## Large ribosomal subunit protein uL15/eL18 domain-containing protein (LOC100791657), Glycine max

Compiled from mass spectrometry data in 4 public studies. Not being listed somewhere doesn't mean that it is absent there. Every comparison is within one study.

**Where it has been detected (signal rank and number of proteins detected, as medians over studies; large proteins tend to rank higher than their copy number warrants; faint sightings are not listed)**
* leaf: #700 of 7200 (1 study)
* alternative protein food: #820 of 4300 (1 study)
* root: #1300 of 5500 (1 study)
* seed: #1100 of 3500 (1 study)